Mycobacterium tuberculosis clinical isolate S169 proteome at pH 4.5 versus pH 6.5 [1-130 of 523]

Inside macrophages, M. tuberculosis meets an acidified phagosome, and acid can push part of the population into a viable but non-replicating, antibiotic-tolerant state. Here a clinical isolate, S169, was cultured in vitro at pH 4.5 to enrich such bacteria and compared with cultures at pH 6.5, in which it replicates actively. Soluble proteins in cleared cell lysates were compared between the two conditions. Unlike reports in the reference strain H37Rv, where acidic pH induces part of the DosR dormancy regulon, the study found this regulon less abundant under acid stress in this isolate.

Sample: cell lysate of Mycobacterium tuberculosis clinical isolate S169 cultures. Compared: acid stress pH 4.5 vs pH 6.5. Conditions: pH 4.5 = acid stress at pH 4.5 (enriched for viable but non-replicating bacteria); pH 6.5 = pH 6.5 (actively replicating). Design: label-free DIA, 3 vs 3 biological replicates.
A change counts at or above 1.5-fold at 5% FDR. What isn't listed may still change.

Of 2572 proteins compared, 173 were higher and 350 lower in “pH 4.5” than in “pH 6.5”.

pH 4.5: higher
{"Gene": "PPE22", "Name": "Uncharacterized PPE family protein PPE22", "Factor": "15x", "Replicates agreeing": "3/3"}
{"Gene": "Rv2557", "Name": "Uncharacterized protein Rv2557", "Factor": "11x", "Replicates agreeing": "3/3"}
{"Gene": "kdpB", "Name": "Potassium-transporting ATPase ATP-binding subunit", "Factor": "9.5x", "Replicates agreeing": "3/3"}
{"Gene": "Rv2558", "Name": "Uncharacterized protein Rv2558", "Factor": "8.5x", "Replicates agreeing": "3/3"}
{"Gene": "Rv1498A", "Name": "Conserved protein", "Factor": "7.4x", "Replicates agreeing": "3/3"}
{"Gene": "rocA", "Name": "L-glutamate gamma-semialdehyde dehydrogenase", "Factor": "6.6x", "Replicates agreeing": "3/3"}
{"Gene": "Rv3174", "Name": "Probable short-chain dehydrogenase/reductase", "Factor": "5.3x", "Replicates agreeing": "3/3"}
{"Gene": "Rv2638", "Name": "Putative anti-anti-sigma factor Rv2638", "Factor": "4.7x", "Replicates agreeing": "3/3"}
{"Gene": "kdpD", "Name": "Sensor protein KdpD", "Factor": "4.5x", "Replicates agreeing": "3/3"}
{"Gene": "prpD", "Name": "2-methylcitrate dehydratase", "Factor": "4.3x", "Replicates agreeing": "3/3"}
{"Gene": "Rv1083", "Name": "Transmembrane protein", "Factor": "4x", "Replicates agreeing": "3/3"}
{"Gene": "espC", "Name": "ESX-1 secretion-associated protein EspC", "Factor": "3.7x", "Replicates agreeing": "3/3"}
{"Gene": "raaS", "Name": "HTH-type transcriptional regulatory protein RaaS", "Factor": "3.5x", "Replicates agreeing": "3/3"}
{"Gene": "Rv2633c", "Name": "Uncharacterized protein Rv2633c", "Factor": "3.4x", "Replicates agreeing": "3/3"}
{"Gene": "prpC", "Name": "2-methylcitrate synthase", "Factor": "3.4x", "Replicates agreeing": "3/3"}
{"Gene": "gca", "Name": "Possible GDP-mannose 4,6-dehydratase Gca (GDP-D-mannose dehydratase)", "Factor": "3.2x", "Replicates agreeing": "3/3"}
{"Gene": "tcrX", "Name": "Probable transcriptional regulatory protein TcrX", "Factor": "3.1x", "Replicates agreeing": "3/3"}
{"Gene": "cpsY", "Name": "Exopolysaccharide phosphotransferase CpsY", "Factor": "3.1x", "Replicates agreeing": "3/3"}
{"Gene": "Rv3649", "Name": "Probable helicase", "Factor": "3x", "Replicates agreeing": "3/3"}
{"Gene": "cmr", "Name": "HTH-type transcriptional regulator Cmr", "Factor": "3x", "Replicates agreeing": "3/3"}
{"Gene": "espA", "Name": "ESX-1 secretion-associated protein EspA", "Factor": "2.8x", "Replicates agreeing": "3/3"}
{"Gene": "bpa", "Name": "Bacterial proteasome activator", "Factor": "2.7x", "Replicates agreeing": "3/3"}
{"Gene": "mez", "Name": "Putative malate oxidoreductase [NAD]", "Factor": "2.7x", "Replicates agreeing": "3/3"}
{"Gene": "Rv3524", "Name": "Probable conserved membrane protein", "Factor": "2.7x", "Replicates agreeing": "3/3"}
{"Gene": "Rv0863", "Name": "Uncharacterized protein", "Factor": "2.6x", "Replicates agreeing": "3/3"}
{"Gene": "Rv1760", "Name": "Putative diacyglycerol O-acyltransferase Rv1760", "Factor": "2.6x", "Replicates agreeing": "3/3"}
{"Gene": "Rv1779c", "Name": "Possible integral membrane protein", "Factor": "2.6x", "Replicates agreeing": "3/3"}
{"Gene": "PPE51", "Name": "Transporter PPE51", "Factor": "2.5x", "Replicates agreeing": "3/3"}
{"Gene": "Rv1393c", "Name": "Probable monoxygenase", "Factor": "2.5x", "Replicates agreeing": "3/3"}
{"Gene": "Rv1188", "Name": "proline dehydrogenase", "Factor": "2.4x", "Replicates agreeing": "3/3"}
{"Gene": "enc", "Name": "Type 1 encapsulin shell protein", "Factor": "2.4x", "Replicates agreeing": "3/3"}
{"Gene": "PE_PGRS5", "Name": "PE-PGRS family protein PE_PGRS5", "Factor": "2.3x", "Replicates agreeing": "2/2"}
{"Gene": "sigI", "Name": "Probable ECF RNA polymerase sigma factor SigI", "Factor": "2.3x", "Replicates agreeing": "3/3"}
{"Gene": "nrdB", "Name": "R2-like ligand binding oxidase", "Factor": "2.3x", "Replicates agreeing": "3/3"}
{"Gene": "mmpR5", "Name": "HTH-type transcriptional regulator MmpR5", "Factor": "2.3x", "Replicates agreeing": "3/3"}
{"Gene": "cyp138", "Name": "Putative cytochrome P450 138", "Factor": "2.3x", "Replicates agreeing": "3/3"}
{"Gene": "Rv1687c", "Name": "Probable conserved ATP-binding protein ABC transporter", "Factor": "2.2x", "Replicates agreeing": "3/3"}
{"Gene": "cysD", "Name": "Sulfate adenylyltransferase subunit 2", "Factor": "2.2x", "Replicates agreeing": "3/3"}
{"Gene": "esxW", "Name": "ESAT-6-like protein EsxW", "Factor": "2.1x", "Replicates agreeing": "3/3"}
{"Gene": "metC", "Name": "Probable O-acetylhomoserine sulfhydrylase MetC (Homocysteine synthase) (O-acetylhomoserine (Thiol)-lyase) (OAH sulfhydrylase) (O-acetyl-L-homoserine sulfhydrylase)", "Factor": "2.1x", "Replicates agreeing": "3/3"}
{"Gene": "dosT", "Name": "Oxygen sensor histidine kinase response regulator DosT", "Factor": "2.1x", "Replicates agreeing": "3/3"}
{"Gene": "Rv1684", "Name": "UPF0434 protein Rv1684", "Factor": "2.1x", "Replicates agreeing": "3/3"}
{"Gene": "Rv1218c", "Name": "Multidrug efflux system ATP-binding protein Rv1218c", "Factor": "2.1x", "Replicates agreeing": "3/3"}
{"Gene": "chp2", "Name": "Diacyltrehalose acyltransferase Chp2", "Factor": "2.1x", "Replicates agreeing": "3/3"}
{"Gene": "smtB", "Name": "HTH-type transcriptional repressor SmtB", "Factor": "2.1x", "Replicates agreeing": "3/3"}
{"Gene": "pup", "Name": "Prokaryotic ubiquitin-like protein Pup", "Factor": "2x", "Replicates agreeing": "3/3"}
{"Gene": "malQ", "Name": "4-alpha-glucanotransferase", "Factor": "2x", "Replicates agreeing": "3/3"}
{"Gene": "Rv3549c", "Name": "Probable short-chain type dehydrogenase/reductase", "Factor": "2x", "Replicates agreeing": "3/3"}
{"Gene": "Rv1531", "Name": "Conserved protein", "Factor": "2x", "Replicates agreeing": "3/3"}
{"Gene": "Rv0628c", "Name": "Uncharacterized protein Rv0628c", "Factor": "2x", "Replicates agreeing": "3/3"}
{"Gene": "Rv3342", "Name": "Uncharacterized methyltransferase Rv3342", "Factor": "2x", "Replicates agreeing": "3/3"}
{"Gene": "cysNC", "Name": "Bifunctional enzyme CysN/CysC", "Factor": "1.9x", "Replicates agreeing": "3/3"}
{"Gene": "lipW", "Name": "Possible esterase LipW", "Factor": "1.9x", "Replicates agreeing": "3/3"}
{"Gene": "dcd", "Name": "dCTP deaminase, dUMP-forming", "Factor": "1.9x", "Replicates agreeing": "3/3"}
{"Gene": "Rv2570", "Name": "Uncharacterized protein Rv2570", "Factor": "1.9x", "Replicates agreeing": "3/3"}

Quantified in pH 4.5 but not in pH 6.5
{"Symbol": "Rv0575c", "Protein name": "Possible oxidoreductase", "Replicates detected": "3/3"}
{"Symbol": "Rv1682", "Protein name": "Probable coiled-coil structural protein", "Replicates detected": "3/3"}
{"Symbol": "Rv1403c", "Protein name": "Uncharacterized protein Rv1403c", "Replicates detected": "3/3"}
{"Symbol": "Rv2390c", "Protein name": "Mce associated membrane protein", "Replicates detected": "3/3"}
{"Symbol": "Rv3371", "Protein name": "Putative diacyglycerol O-acyltransferase Rv3371", "Replicates detected": "3/3"}
{"Symbol": "aprA", "Protein name": "Acid and phagosome regulated protein A AprA", "Replicates detected": "3/3"}

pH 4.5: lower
{"Symbol": "pfkB", "Protein": "ATP-dependent 6-phosphofructokinase isozyme 2", "Factor": "90x", "Replicates agreeing": "2/2"}
{"Symbol": "hspX", "Protein": "Alpha-crystallin", "Factor": "43x", "Replicates agreeing": "3/3"}
{"Symbol": "Rv3134c", "Protein": "Universal stress protein Rv3134c", "Factor": "40x", "Replicates agreeing": "3/3"}
{"Symbol": "tgs1", "Protein": "Probable diacyglycerol O-acyltransferase tgs1", "Factor": "38x", "Replicates agreeing": "3/3"}
{"Symbol": "ctpF", "Protein": "Probable cation-transporting ATPase F", "Factor": "35x", "Replicates agreeing": "2/2"}
{"Symbol": "Rv0569", "Protein": "Uncharacterized protein Rv0569", "Factor": "34x", "Replicates agreeing": "3/3"}
{"Symbol": "rip3", "Protein": "Putative zinc metalloprotease Rip3", "Factor": "33x", "Replicates agreeing": "3/3"}
{"Symbol": "Rv2627c", "Protein": "Uncharacterized protein Rv2627c", "Factor": "30x", "Replicates agreeing": "3/3"}
{"Symbol": "hrp1", "Protein": "Hypoxic response protein 1", "Factor": "28x", "Replicates agreeing": "3/3"}
{"Symbol": "acg", "Protein": "Putative NAD(P)H nitroreductase acg", "Factor": "25x", "Replicates agreeing": "3/3"}
{"Symbol": "Rv1738", "Protein": "Uncharacterized protein Rv1738", "Factor": "24x", "Replicates agreeing": "3/3"}
{"Symbol": "Rv3127", "Protein": "Uncharacterized protein Rv3127", "Factor": "24x", "Replicates agreeing": "3/3"}
{"Symbol": "Rv3131", "Protein": "Putative NAD(P)H nitroreductase Rv3131", "Factor": "21x", "Replicates agreeing": "3/3"}
{"Symbol": "Rv2623", "Protein": "Universal stress protein Rv2623", "Factor": "18x", "Replicates agreeing": "3/3"}
{"Symbol": "Rv2030c", "Protein": "Uncharacterized protein Rv2030c", "Factor": "16x", "Replicates agreeing": "2/2"}
{"Symbol": "phoH2", "Protein": "Protein PhoH2", "Factor": "15x", "Replicates agreeing": "3/3"}
{"Symbol": "lipU", "Protein": "Esterase LipU", "Factor": "13x", "Replicates agreeing": "3/3"}
{"Symbol": "Rv0883c", "Protein": "Uncharacterized protein Rv0883c", "Factor": "12x", "Replicates agreeing": "3/3"}
{"Symbol": "Rv0079", "Protein": "Dormancy associated translation inhibitor", "Factor": "11x", "Replicates agreeing": "3/3"}
{"Symbol": "Rv2028c", "Protein": "Universal stress protein Rv2028c", "Factor": "10x", "Replicates agreeing": "3/3"}
{"Symbol": "Rv2005c", "Protein": "Universal stress protein Rv2005c", "Factor": "9.5x", "Replicates agreeing": "3/3"}
{"Symbol": "Rv2004c", "Protein": "Uncharacterized protein Rv2004c", "Factor": "8.4x", "Replicates agreeing": "3/3"}
{"Symbol": "Rv1996", "Protein": "Universal stress protein Rv1996", "Factor": "8.3x", "Replicates agreeing": "3/3"}
{"Symbol": "mctB", "Protein": "Copper transporter MctB", "Factor": "7.6x", "Replicates agreeing": "3/3"}
{"Symbol": "dnaB", "Protein": "Replicative DNA helicase DnaB", "Factor": "7.5x", "Replicates agreeing": "2/2"}
{"Symbol": "nadA", "Protein": "Quinolinate synthase", "Factor": "7.3x", "Replicates agreeing": "3/3"}
{"Symbol": "rhlE", "Protein": "RNA helicase", "Factor": "7.2x", "Replicates agreeing": "3/3"}
{"Symbol": "Rv2624c", "Protein": "Universal stress protein Rv2624c", "Factor": "6.9x", "Replicates agreeing": "3/3"}
{"Symbol": "mbtB", "Protein": "Phenyloxazoline synthase MbtB", "Factor": "6.4x", "Replicates agreeing": "3/3"}
{"Symbol": "Rv0991c", "Protein": "Conserved serine rich protein", "Factor": "6.1x", "Replicates agreeing": "3/3"}
{"Symbol": "xerC", "Protein": "Tyrosine recombinase XerC", "Factor": "5.9x", "Replicates agreeing": "2/2"}
{"Symbol": "Rv2617c", "Protein": "Probable transmembrane protein", "Factor": "5.8x", "Replicates agreeing": "3/3"}
{"Symbol": "Rv3489", "Protein": "Uncharacterized protein", "Factor": "5.7x", "Replicates agreeing": "3/3"}
{"Symbol": "Rv2286c", "Protein": "Uncharacterized protein Rv2286c", "Factor": "5.5x", "Replicates agreeing": "2/2"}
{"Symbol": "Rv1906c", "Protein": "Conserved protein", "Factor": "5.4x", "Replicates agreeing": "3/3"}
{"Symbol": "Rv1278", "Protein": "Uncharacterized protein Rv1278", "Factor": "5.3x", "Replicates agreeing": "3/3"}
{"Symbol": "mbtI", "Protein": "Salicylate synthase", "Factor": "5.2x", "Replicates agreeing": "3/3"}
{"Symbol": "lipL", "Protein": "Esterase/beta-lactamase LipL", "Factor": "5.2x", "Replicates agreeing": "2/2"}
{"Symbol": "Rv0822c", "Protein": "Conserved protein", "Factor": "5.1x", "Replicates agreeing": "3/3"}
{"Symbol": "nrdZ", "Protein": "Vitamin B12-dependent ribonucleoside-diphosphate reductase", "Factor": "5.1x", "Replicates agreeing": "3/3"}
{"Symbol": "Rv0890c", "Protein": "Putative HTH-type transcriptional regulator Rv0890c", "Factor": "5x", "Replicates agreeing": "3/3"}
{"Symbol": "recA", "Protein": "Protein RecA", "Factor": "4.9x", "Replicates agreeing": "3/3"}
{"Symbol": "dus", "Protein": "Probable tRNA-dihydrouridine synthase", "Factor": "4.7x", "Replicates agreeing": "3/3"}
{"Symbol": "carD", "Protein": "RNA polymerase-binding transcription factor CarD", "Factor": "4.7x", "Replicates agreeing": "3/3"}
{"Symbol": "ripA", "Protein": "Peptidoglycan endopeptidase RipA", "Factor": "4.7x", "Replicates agreeing": "3/3"}
{"Symbol": "bpoB", "Protein": "Possible peroxidase BpoB (Non-haem peroxidase)", "Factor": "4.7x", "Replicates agreeing": "3/3"}
{"Symbol": "PE15", "Protein": "PE family immunomodulator PE15", "Factor": "4.6x", "Replicates agreeing": "3/3"}
{"Symbol": "ldtA", "Protein": "L,D-transpeptidase 1", "Factor": "4.6x", "Replicates agreeing": "2/2"}
{"Symbol": "desA1", "Protein": "Putative acyl-[acyl-carrier-protein] desaturase DesA1", "Factor": "4.5x", "Replicates agreeing": "3/3"}
{"Symbol": "PPE20", "Protein": "Uncharacterized PPE family protein PPE20", "Factor": "4.5x", "Replicates agreeing": "3/3"}
{"Symbol": "Rv3587c", "Protein": "Probable conserved membrane protein", "Factor": "4.5x", "Replicates agreeing": "3/3"}
{"Symbol": "pncB2", "Protein": "Nicotinate phosphoribosyltransferase pncB2", "Factor": "4.3x", "Replicates agreeing": "3/3"}
{"Symbol": "plcC", "Protein": "Phospholipase C C", "Factor": "4.1x", "Replicates agreeing": "3/3"}
{"Symbol": "devR", "Protein": "DNA-binding transcriptional activator DevR/DosR", "Factor": "4.1x", "Replicates agreeing": "3/3"}
{"Symbol": "PPE4", "Protein": "PPE family protein PPE4", "Factor": "4x", "Replicates agreeing": "3/3"}
{"Symbol": "dacB2", "Protein": "D-alanyl-D-alanine carboxypeptidase DacB2", "Factor": "4x", "Replicates agreeing": "3/3"}

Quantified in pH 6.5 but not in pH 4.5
{"Symbol": "narK2", "Description": "Probable nitrate/nitrite transporter NarK2", "Replicates detected": "3/3"}
{"Symbol": "narX", "Description": "Nitrate reductase-like protein NarX", "Replicates detected": "3/3"}
{"Symbol": "rpfC", "Description": "Resuscitation-promoting factor RpfC", "Replicates detected": "3/3"}
{"Symbol": "Rv1004c", "Description": "Probable membrane protein", "Replicates detected": "3/3"}
{"Symbol": "ptpA", "Description": "Low molecular weight protein-tyrosine phosphatase A", "Replicates detected": "3/3"}
{"Symbol": "Rv0080", "Description": "Uncharacterized protein Rv0080", "Replicates detected": "3/3"}
{"Symbol": "Rv1954A", "Description": "Uncharacterized protein Rv1954A", "Replicates detected": "3/3"}
{"Symbol": "Rv0572c", "Description": "Uncharacterized protein Rv0572c", "Replicates detected": "3/3"}
{"Symbol": "Rv0225", "Description": "Possible conserved protein", "Replicates detected": "3/3"}
{"Symbol": "mtc28", "Description": "Proline-rich 28 kDa antigen", "Replicates detected": "3/3"}
{"Symbol": "Rv2864c", "Description": "Possible penicillin-binding lipoprotein", "Replicates detected": "3/3"}
{"Symbol": "Rv2843", "Description": "Probable conserved transmembrane alanine rich protein", "Replicates detected": "3/3"}
{"Symbol": "Rv1230c", "Description": "Possible membrane protein", "Replicates detected": "3/3"}

Many members of the DosR dormancy regulon are lower at pH 4.5, among them HspX, Hrp1, Acg, Tgs1, PfkB and several universal stress proteins, and NarK2 and NarX are not detected there. Proteins linked to acid and phagosome responses rise instead: AprA is found only at low pH, and TcrX, the Kdp potassium transporter and the methylcitrate enzymes PrpC and PrpD are higher. The pH 4.5 cultures are enriched for non-replicating bacteria, so part of the difference reflects growth state as well as pH itself.